**Atg5 Autophagy protein 5, Drosophila melanogaster**

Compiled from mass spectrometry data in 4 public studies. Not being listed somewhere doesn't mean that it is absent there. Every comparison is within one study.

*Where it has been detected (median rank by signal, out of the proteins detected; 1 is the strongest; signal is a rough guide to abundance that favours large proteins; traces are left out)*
- S2R+ cells [#1800 of 4200 (1 study)]
- head [#3300 of 5800 (2 studies, 3100 to 3500)]

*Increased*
- dissected guts of adult male Drosophila melanogaster; P. entomophila infection (6 h) vs uninfected: 1.7-fold (n=5)
- dissected guts of adult male Drosophila melanogaster; P. entomophila infection (16 h) vs uninfected: 2-fold (n=5)
- dissected guts of adult female Drosophila melanogaster; P. entomophila infection (16 h) vs uninfected: 1.8-fold (n=5)